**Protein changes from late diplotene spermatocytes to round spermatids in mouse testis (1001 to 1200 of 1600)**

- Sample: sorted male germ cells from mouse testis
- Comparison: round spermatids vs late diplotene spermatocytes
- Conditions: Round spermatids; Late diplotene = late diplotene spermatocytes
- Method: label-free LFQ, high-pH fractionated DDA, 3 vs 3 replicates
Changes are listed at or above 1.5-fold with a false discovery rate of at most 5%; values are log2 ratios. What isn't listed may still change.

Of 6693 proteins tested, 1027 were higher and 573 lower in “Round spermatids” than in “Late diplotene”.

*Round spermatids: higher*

| gene | accession | name | log2 fold change | consistent replicates | q |
| --- | --- | --- | --- | --- | --- |
| Rrm1 | P07742 | Ribonucleoside-diphosphate reductase large subunit | +1.2 | 3/3 | 3e-05 |
| Mtmr14 | Q8VEL2 | Phosphatidylinositol-3,5-bisphosphate 3-phosphatase MTMR14 | +1.2 | 3/3 | 0.05 |
| Cir1 | Q9DA19 | Corepressor interacting with RBPJ 1 | +1.2 | 3/3 | 0.0008 |
| Slc25a4 | P48962 | ADP/ATP translocase 1 | +1.2 | 3/3 | 0.0001 |
| Usp42 | B2RQC2 | Ubiquitin carboxyl-terminal hydrolase 42 | +1.2 | 3/3 | 6e-05 |
| Nepro | Q8R2U2 | Nucleolus and neural progenitor protein | +1.2 | 3/3 | 0.01 |
| Fa2h | Q5MPP0 | Fatty acid 2-hydroxylase | +1.2 | 3/3 | 0.01 |
| Arl2 | Q9D0J4 | ADP-ribosylation factor-like protein 2 | +1.2 | 3/3 | 0.002 |
| Tex2 | Q6ZPJ0 | Testis-expressed protein 2 | +1.2 | 3/3 | 0.0002 |
| Pck2 | Q8BH04 | Phosphoenolpyruvate carboxykinase [GTP], mitochondrial | +1.2 | 3/3 | 0.0003 |
| Nub1 | P54729 | NEDD8 ultimate buster 1 | +1.2 | 3/3 | 0.0002 |
| Plcg1 | Q62077 | 1-phosphatidylinositol 4,5-bisphosphate phosphodiesterase gamma-1 | +1.2 | 3/3 | 0.002 |
| Trmt112 | Q9DCG9 | Multifunctional methyltransferase subunit TRM112-like protein | +1.2 | 3/3 | 0.003 |
| Dnmt1 | P13864 | DNA (cytosine-5)-methyltransferase 1 | +1.2 | 3/3 | 0.0001 |
| Ddx47 | Q9CWX9 | Probable ATP-dependent RNA helicase DDX47 | +1.2 | 3/3 | 0.02 |
| Odad4 | Q9D4B2 | Outer dynein arm-docking complex subunit 4 | +1.2 | 3/3 | 2e-05 |
| Itgb1 | P09055 | Integrin beta-1 | +1.2 | 3/3 | 0.009 |
| Pnpo | Q91XF0 | Pyridoxine-5'-phosphate oxidase | +1.2 | 3/3 | 0.007 |
| Scamp2 | Q9ERN0 | Secretory carrier-associated membrane protein 2 | +1.2 | 3/3 | 0.0002 |
| Swap70 | Q6A028 | Switch-associated protein 70 | +1.2 | 3/3 | 0.001 |
| Spen | Q62504 | Msx2-interacting protein | +1.2 | 3/3 | 7e-05 |
| Ftl1 | P29391 | Ferritin light chain 1 | +1.2 | 3/3 | 0.002 |
| Slc25a22 | Q9D6M3 | Mitochondrial glutamate carrier 1 | +1.2 | 2/2 | 0.003 |
| Efcab2 | Q9CQ46 | Dynein regulatory complex protein 8 | +1.2 | 3/3 | 0.0003 |
| Anp32e | P97822 | Acidic leucine-rich nuclear phosphoprotein 32 family member E | +1.2 | 3/3 | 7e-05 |
| Spata1 | Q9D5R4 | Spermatogenesis-associated protein 1 | +1.2 | 3/3 | 0.0006 |
| Fbxo15 | Q9QZN0 | F-box only protein 15 | +1.2 | 3/3 | 0.006 |
| Anxa11 | P97384 | Annexin A11 | +1.2 | 3/3 | 7e-05 |
| Mcm5 | P49718 | DNA replication licensing factor MCM5 | +1.2 | 3/3 | 7e-06 |
| Lypd4 | Q8BVP6 | Ly6/PLAUR domain-containing protein 4 | +1.2 | 3/3 | 0.0006 |
| H2ax | P27661 | Histone H2AX | +1.2 | 3/3 | 0.03 |
| Col6a1 | Q04857 | Collagen alpha-1(VI) chain | +1.2 | 3/3 | 0.0006 |
| Pacc1 | Q9D771 | Proton-activated chloride channel | +1.2 | 3/3 | 0.003 |
| Tst | P52196 | Thiosulfate sulfurtransferase | +1.2 | 3/3 | 0.005 |
| Lpin1 | Q91ZP3 | Phosphatidate phosphatase LPIN1 | +1.2 | 3/3 | 0.02 |
| Ccdc50 | Q810U5 | Coiled-coil domain-containing protein 50 | +1.2 | 3/3 | 0.02 |
| Vasp | P70460 | Vasodilator-stimulated phosphoprotein | +1.2 | 3/3 | 0.007 |
| Xrra1 | Q3U3V8 | X-ray radiation resistance-associated protein 1 | +1.2 | 3/3 | 0.001 |
| Dhps | Q3TXU5 | Deoxyhypusine synthase | +1.2 | 3/3 | 0.01 |
| Coro7 | Q9D2V7 | Coronin-7 | +1.2 | 3/3 | 0.005 |
| Sfr1 | Q8BP27 | Swi5-dependent recombination DNA repair protein 1 homolog | +1.2 | 3/3 | 0.0001 |
| Saysd1 | Q8K190 | SAYSvFN domain-containing protein 1 | +1.2 | 3/3 | 0.009 |
| Hras | Q61411 | GTPase HRas | +1.1 | 3/3 | 0.008 |
| Wdr44 | Q6NVE8 | WD repeat-containing protein 44 | +1.1 | 3/3 | 0.005 |
| Tubb3 | Q9ERD7 | Tubulin beta-3 chain | +1.1 | 3/3 | 0.002 |
| Ccdc25 | Q78PG9 | Coiled-coil domain-containing protein 25 | +1.1 | 3/3 | 0.002 |
| Gstm7 | Q80W21 | Glutathione S-transferase Mu 7 | +1.1 | 3/3 | 0.02 |
| Pdk2 | Q9JK42 | [Pyruvate dehydrogenase (acetyl-transferring)] kinase isozyme 2, mitochondrial | +1.1 | 3/3 | 0.0007 |
| Capns1 | O88456 | Calpain small subunit 1 | +1.1 | 3/3 | 0.0003 |
| Desi1 | Q9CQT7 | Desumoylating isopeptidase 1 | +1.1 | 3/3 | 0.005 |
| Acbd5 | Q5XG73 | Acyl-CoA-binding domain-containing protein 5 | +1.1 | 3/3 | 0.0006 |
| Gstm6 | O35660 | Glutathione S-transferase Mu 6 | +1.1 | 3/3 | 0.007 |
| Ttc16 | Q8C1F5 | Tetratricopeptide repeat protein 16 | +1.1 | 3/3 | 0.009 |
| Crot | Q9DC50 | Peroxisomal carnitine O-octanoyltransferase | +1.1 | 3/3 | 0.003 |
| Noc3l | Q8VI84 | Nucleolar complex protein 3 homolog | +1.1 | 3/3 | 0.002 |
| Tctn2 | Q2MV57 | Tectonic-2 | +1.1 | 3/3 | 9e-05 |
| Flna | Q8BTM8 | Filamin-A | +1.1 | 3/3 | 3e-05 |
| Trmt2a | Q8BNV1 | tRNA (uracil-5-)-methyltransferase homolog A | +1.1 | 3/3 | 0.0003 |
| Sorbs3 | Q9R1Z8 | Vinexin | +1.1 | 3/3 | 0.01 |
| Add1 | Q9QYC0 | Alpha-adducin | +1.1 | 3/3 | 0.006 |
| Nphp1 | Q9QY53 | Nephrocystin-1 | +1.1 | 3/3 | 0.01 |
| Hmgb3 | O54879 | High mobility group protein B3 | +1.1 | 3/3 | 5e-05 |
| Ube2h | P62257 | Ubiquitin-conjugating enzyme E2 H | +1.1 | 3/3 | 6e-05 |
| Q3TEI4 | Q3TEI4 | Uncharacterized protein C15orf39 homolog | +1.1 | 3/3 | 0.03 |
| Kifbp | Q6ZPU9 | KIF-binding protein | +1.1 | 3/3 | 0.0002 |
| Tut7 | Q5BLK4 | Terminal uridylyltransferase 7 | +1.1 | 3/3 | 0.01 |
| Got1 | P05201 | Aspartate aminotransferase, cytoplasmic | +1.1 | 3/3 | 0.0001 |
| Ppan | Q91YU8 | Suppressor of SWI4 1 homolog | +1.1 | 3/3 | 0.02 |
| Ldhb | P16125 | L-lactate dehydrogenase B chain | +1.1 | 3/3 | 0.0003 |
| Rpl34 | Q9D1R9 | Large ribosomal subunit protein eL34 | +1.1 | 3/3 | 0.01 |
| Aldh7a1 | Q9DBF1 | Alpha-aminoadipic semialdehyde dehydrogenase | +1.1 | 3/3 | 0.0001 |
| Wdhd1 | P59328 | WD repeat and HMG-box DNA-binding protein 1 | +1.1 | 3/3 | 5e-05 |
| Rbm19 | Q8R3C6 | Probable RNA-binding protein 19 | +1.1 | 3/3 | 0.006 |
| Trp53i11 | Q4QQM4 | Tumor protein p53-inducible protein 11 | +1.1 | 3/3 | 0.001 |
| Rec8 | Q8C5S7 | Meiotic recombination protein REC8 homolog | +1.1 | 3/3 | 0.0006 |
| Ube2e1 | P52482 | Ubiquitin-conjugating enzyme E2 E1 | +1.1 | 3/3 | 0.001 |
| Serpina5 | P70458 | Plasma serine protease inhibitor | +1.1 | 3/3 | 0.002 |
| Atp1a1 | Q8VDN2 | Sodium/potassium-transporting ATPase subunit alpha-1 | +1.1 | 3/3 | 0.0006 |
| Tkt | P40142 | Transketolase | +1.1 | 3/3 | 5e-05 |
| Trip10 | Q8CJ53 | Cdc42-interacting protein 4 | +1.1 | 3/3 | 0.02 |
| Hpca | P84075 | Neuron-specific calcium-binding protein hippocalcin | +1.1 | 3/3 | 0.01 |
| Aptx | Q7TQC5 | Aprataxin | +1.1 | 3/3 | 6e-05 |
| Creld2 | Q9CYA0 | Protein disulfide isomerase Creld2 | +1.1 | 3/3 | 0.0001 |
| Sec14l1 | A8Y5H7 | SEC14-like protein 1 | +1.1 | 3/3 | 0.005 |
| Tprg1l | Q9DBS2 | Tumor protein p63-regulated gene 1-like protein | +1.1 | 3/3 | 0.0005 |
| Pls3 | Q99K51 | Plastin-3 | +1.1 | 3/3 | 0.002 |
| Ppp6r1 | Q7TSI3 | Serine/threonine-protein phosphatase 6 regulatory subunit 1 | +1.1 | 3/3 | 6e-05 |
| Pwp2 | Q8BU03 | Periodic tryptophan protein 2 homolog | +1.1 | 3/3 | 0.0007 |
| Tesk1 | O70146 | Dual specificity testis-specific protein kinase 1 | +1.1 | 3/3 | 0.008 |
| Pkn1 | P70268 | Serine/threonine-protein kinase N1 | +1.1 | 3/3 | 0.03 |
| Fthl17e | Q99MX2 | Ferritin heavy polypeptide-like 17E | +1.1 | 3/3 | 0.003 |
| Rnf25 | Q9QZR0 | E3 ubiquitin-protein ligase RNF25 | +1.1 | 3/3 | 9e-05 |
| Ndufaf6 | A2AIL4 | NADH dehydrogenase (ubiquinone) complex I, assembly factor 6 | +1.0 | 3/3 | 0.04 |
| Mcf2l | Q64096 | Guanine nucleotide exchange factor DBS | +1.0 | 3/3 | 0.0009 |
| Iqub | Q8CDK3 | IQ motif and ubiquitin-like domain-containing protein | +1.0 | 3/3 | 0.0006 |
| Tuba1a | P68369 | Tubulin alpha-1A chain | +1.0 | 3/3 | 0.0002 |
| Rttn | Q8R4Y8 | Rotatin | +1.0 | 3/3 | 0.008 |
| Abcd1 | P48410 | ATP-binding cassette sub-family D member 1 | +1.0 | 3/3 | 0.0003 |
| H1-5 | P43276 | Histone H1.5 | +1.0 | 3/3 | 0.0003 |
| Gnai2 | P08752 | Guanine nucleotide-binding protein G(i) subunit alpha-2 | +1.0 | 3/3 | 0.006 |

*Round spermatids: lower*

| symbol | protein id | description | log2 fold change | consistent replicates | q |
| --- | --- | --- | --- | --- | --- |
| Bcl2l1 | Q64373 | Bcl-2-like protein 1 | -0.7 | 3/3 | 0.004 |
| Vars2 | Q3U2A8 | Valine--tRNA ligase, mitochondrial | -0.7 | 3/3 | 0.0002 |
| Mdc1 | Q5PSV9 | Mediator of DNA damage checkpoint protein 1 | -0.7 | 3/3 | 4e-05 |
| Lxn | P70202 | Latexin | -0.7 | 2/2 | 0.03 |
| Edc4 | Q3UJB9 | Enhancer of mRNA-decapping protein 4 | -0.7 | 3/3 | 4e-05 |
| Bcl2l13 | P59017 | Bcl-2-like protein 13 | -0.7 | 3/3 | 0.006 |
| Sumo2 | P61957 | Small ubiquitin-related modifier 2 | -0.7 | 3/3 | 0.003 |
| Coq7 | P97478 | NADPH-dependent 3-demethoxyubiquinone 3-hydroxylase, mitochondrial | -0.7 | 3/3 | 0.0005 |
| Znf511 | Q6P0X2 | Zinc finger protein 511 | -0.7 | 3/3 | 0.03 |
| Asf1b | Q9DAP7 | Histone chaperone ASF1B | -0.7 | 3/3 | 0.001 |
| Axin1 | O35625 | Axin-1 | -0.7 | 3/3 | 0.03 |
| Lclat1 | Q3UN02 | Lysocardiolipin acyltransferase 1 | -0.7 | 3/3 | 0.0001 |
| Tdrkh | Q80VL1 | Tudor and KH domain-containing protein | -0.7 | 3/3 | 5e-05 |
| Nipbl | Q6KCD5 | Nipped-B-like protein | -0.7 | 3/3 | 5e-05 |
| Rbl1 | Q64701 | Retinoblastoma-like protein 1 | -0.7 | 3/3 | 0.0004 |
| Tp53bp1 | P70399 | TP53-binding protein 1 | -0.7 | 3/3 | 0.0002 |
| Mif4gd | Q3UBZ5 | MIF4G domain-containing protein | -0.7 | 3/3 | 0.002 |
| Ccnb1ip1 | D3Z3K2 | E3 ubiquitin-protein ligase CCNB1IP1 | -0.7 | 3/3 | 0.01 |
| Galnt12 | Q8BGT9 | Polypeptide N-acetylgalactosaminyltransferase 12 | -0.7 | 3/3 | 0.03 |
| Dnaaf4 | Q8R368 | Dynein axonemal assembly factor 4 | -0.7 | 3/3 | 0.0003 |
| Ssh2 | Q5SW75 | Protein phosphatase Slingshot homolog 2 | -0.7 | 3/3 | 5e-05 |
| Rbbp8 | Q80YR6 | DNA endonuclease RBBP8 | -0.7 | 3/3 | 0.001 |
| Mgll | O35678 | Monoglyceride lipase | -0.7 | 3/3 | 0.004 |
| Asz1 | Q8VD46 | Ankyrin repeat, SAM and basic leucine zipper domain-containing protein 1 | -0.7 | 3/3 | 6e-05 |
| Rhebl1 | Q9D8T3 | GTPase RhebL1 | -0.7 | 3/3 | 0.04 |
| Coa8 | Q9CQW7 | Cytochrome c oxidase assembly factor 8 | -0.7 | 3/3 | 0.02 |
| Fam107b | Q3TGF2 | Protein FAM107B | -0.7 | 3/3 | 0.002 |
| Dnajb2 | Q9QYI5 | DnaJ homolog subfamily B member 2 | -0.7 | 3/3 | 0.04 |
| Mllt10 | O54826 | Protein AF-10 | -0.7 | 3/3 | 4e-05 |
| Dnaaf2 | Q8BPI1 | Protein kintoun | -0.7 | 3/3 | 0.0007 |
| Aars2 | Q14CH7 | Alanine--tRNA ligase, mitochondrial | -0.7 | 3/3 | 0.0002 |
| Wbp2 | P97765 | WW domain-binding protein 2 | -0.7 | 3/3 | 0.04 |
| Epc1 | Q8C9X6 | Enhancer of polycomb homolog 1 | -0.7 | 3/3 | 0.04 |
| Grpel1 | Q99LP6 | GrpE protein homolog 1, mitochondrial | -0.7 | 3/3 | 0.0002 |
| Ifrd1 | P19182 | Interferon-related developmental regulator 1 | -0.7 | 3/3 | 0.02 |
| Eps8l2 | Q99K30 | Epidermal growth factor receptor kinase substrate 8-like protein 2 | -0.7 | 3/3 | 0.04 |
| Calcoco1 | Q8CGU1 | Calcium-binding and coiled-coil domain-containing protein 1 | -0.7 | 3/3 | 5e-05 |
| Txn2 | P97493 | Thioredoxin, mitochondrial | -0.7 | 3/3 | 0.004 |
| Rab24 | P35290 | Ras-related protein Rab-24 | -0.7 | 3/3 | 0.0007 |
| Piwil2 | Q8CDG1 | Piwi-like protein 2 | -0.7 | 3/3 | 5e-05 |
| Coq4 | Q8BGB8 | Ubiquinone biosynthesis protein COQ4 homolog, mitochondrial | -0.7 | 3/3 | 0.003 |
| Sdhc | Q9CZB0 | Succinate dehydrogenase cytochrome b560 subunit, mitochondrial | -0.7 | 3/3 | 0.009 |
| Rad18 | Q9QXK2 | E3 ubiquitin-protein ligase RAD18 | -0.7 | 3/3 | 6e-05 |
| Spdl1 | Q923A2 | Protein Spindly | -0.7 | 3/3 | 0.002 |
| Nubp2 | Q9R061 | Cytosolic Fe-S cluster assembly factor NUBP2 | -0.7 | 3/3 | 0.0007 |
| Gtpbp4 | Q99ME9 | GTP-binding protein 4 | -0.6 | 3/3 | 0.0002 |
| Mast2 | Q60592 | Microtubule-associated serine/threonine-protein kinase 2 | -0.6 | 3/3 | 0.01 |
| Rmi2 | Q3UPE3 | RecQ-mediated genome instability protein 2 | -0.6 | 3/3 | 0.003 |
| Rmi1 | Q9D4G9 | RecQ-mediated genome instability protein 1 | -0.6 | 3/3 | 0.001 |
| Numb | Q9QZS3 | Protein numb homolog | -0.6 | 3/3 | 0.0009 |
| Lrpprc | Q6PB66 | Leucine-rich PPR motif-containing protein, mitochondrial | -0.6 | 3/3 | 5e-05 |
| Tbrg4 | Q91YM4 | FAST kinase domain-containing protein 4 | -0.6 | 3/3 | 0.003 |
| Dmrtc2 | Q8CGW9 | Doublesex- and mab-3-related transcription factor C2 | -0.6 | 3/3 | 0.004 |
| Slc30a6 | Q8BJM5 | Zinc transporter 6 | -0.6 | 3/3 | 0.03 |
| Fkbp8 | O35465 | Peptidyl-prolyl cis-trans isomerase FKBP8 | -0.6 | 3/3 | 5e-05 |
| Mak | Q04859 | Serine/threonine-protein kinase MAK | -0.6 | 3/3 | 0.005 |
| Acsl3 | Q9CZW4 | Fatty acid CoA ligase Acsl3 | -0.6 | 3/3 | 5e-05 |
| Mfn1 | Q811U4 | Mitofusin-1 | -0.6 | 3/3 | 0.0002 |
| Supv3l1 | Q80YD1 | ATP-dependent RNA helicase SUPV3L1, mitochondrial | -0.6 | 3/3 | 7e-05 |
| Kdm3a | Q6PCM1 | Lysine-specific demethylase 3A | -0.6 | 3/3 | 9e-05 |
| Lemd2 | Q6DVA0 | LEM domain-containing protein 2 | -0.6 | 3/3 | 0.0009 |
| Cbx1 | P83917 | Chromobox protein homolog 1 | -0.6 | 3/3 | 0.03 |
| Sh2b1 | Q91ZM2 | SH2B adapter protein 1 | -0.6 | 3/3 | 0.0002 |
| Tbc1d31 | Q6NXY1 | TBC1 domain family member 31 | -0.6 | 3/3 | 0.0005 |
| Atpaf1 | Q811I0 | ATP synthase mitochondrial F1 complex assembly factor 1 | -0.6 | 3/3 | 0.001 |
| Oat | P29758 | Ornithine aminotransferase, mitochondrial | -0.6 | 3/3 | 0.0002 |
| Sppl3 | Q9CUS9 | Signal peptide peptidase-like 3 | -0.6 | 3/3 | 0.003 |
| Sco1 | Q5SUC9 | Protein SCO1 homolog, mitochondrial | -0.6 | 3/3 | 0.002 |
| Map2k5 | Q9WVS7 | Dual specificity mitogen-activated protein kinase kinase 5 | -0.6 | 3/3 | 0.002 |
| Slf2 | Q6P9P0 | SMC5-SMC6 complex localization factor protein 2 | -0.6 | 3/3 | 0.03 |
| Man1a2 | P39098 | Mannosyl-oligosaccharide 1,2-alpha-mannosidase IB | -0.6 | 3/3 | 0.03 |
| Uhrf1 | Q8VDF2 | E3 ubiquitin-protein ligase UHRF1 | -0.6 | 3/3 | 0.0002 |
| Traf2 | P39429 | TNF receptor-associated factor 2 | -0.6 | 3/3 | 0.004 |
| Spdya | Q5IBH7 | Speedy protein A | -0.6 | 3/3 | 0.04 |
| Alg1 | Q921Q3 | Chitobiosyldiphosphodolichol beta-mannosyltransferase | -0.6 | 3/3 | 0.02 |
| Kiaa2013 | Q91X21 | Uncharacterized protein KIAA2013 | -0.6 | 3/3 | 0.002 |
| Timm13 | P62075 | Mitochondrial import inner membrane translocase subunit Tim13 | -0.6 | 3/3 | 7e-05 |
| Cep85 | Q8BMK0 | Centrosomal protein of 85 kDa | -0.6 | 3/3 | 6e-05 |
| Blm | O88700 | RecQ-like DNA helicase BLM | -0.6 | 3/3 | 0.0004 |
| Hap1 | O35668 | Huntingtin-associated protein 1 | -0.6 | 3/3 | 0.03 |
| Efcab7 | Q8VDY4 | EF-hand calcium-binding domain-containing protein 7 | -0.6 | 3/3 | 0.01 |
| Srprb | P47758 | Signal recognition particle receptor subunit beta | -0.6 | 3/3 | 0.0003 |
| Brd8 | Q8R3B7 | Bromodomain-containing protein 8 | -0.6 | 3/3 | 0.001 |
| Spc24 | Q9D083 | Kinetochore protein Spc24 | -0.6 | 3/3 | 0.006 |
| Elf2 | Q9JHC9 | ETS-related transcription factor Elf-2 | -0.6 | 3/3 | 0.001 |
| Q3U6N9 | Q3U6N9 | UPF0488 protein C8orf33 homolog | -0.6 | 3/3 | 0.006 |
| Ttc8 | Q8VD72 | Tetratricopeptide repeat protein 8 | -0.6 | 3/3 | 0.003 |
| Nosip | Q9D6T0 | Nitric oxide synthase-interacting protein | -0.6 | 3/3 | 0.01 |
| Mrpl52 | Q9D0Y8 | Large ribosomal subunit protein mL52 | -0.6 | 3/3 | 0.03 |
| Vps18 | Q8R307 | Vacuolar protein sorting-associated protein 18 homolog | -0.6 | 3/3 | 0.006 |
| Lmtk2 | Q3TYD6 | Serine/threonine-protein kinase LMTK2 | -0.6 | 3/3 | 0.001 |
| Ttk | P35761 | Dual specificity protein kinase TTK | -0.6 | 3/3 | 0.0002 |
| Oard1 | Q8R5F3 | ADP-ribose glycohydrolase OARD1 | -0.6 | 3/3 | 0.005 |
| Cenpp | Q9CZ92 | Centromere protein P | -0.6 | 3/3 | 0.0002 |
| Mtco2 | P00405 | Cytochrome c oxidase subunit 2 | -0.6 | 3/3 | 0.002 |
| Man2a2 | Q8BRK9 | Alpha-mannosidase 2x | -0.6 | 3/3 | 0.002 |
| Timm8b | P62077 | Mitochondrial import inner membrane translocase subunit Tim8 B | -0.6 | 3/3 | 0.0005 |
| Sdr39u1 | Q5M8N4 | Epimerase family protein SDR39U1 | -0.6 | 3/3 | 0.0003 |
| Tatdn3 | Q3U1C6 | Putative deoxyribonuclease TATDN3 | -0.6 | 3/3 | 0.003 |
| Gtf2b | P62915 | Transcription initiation factor IIB | -0.6 | 3/3 | 0.0001 |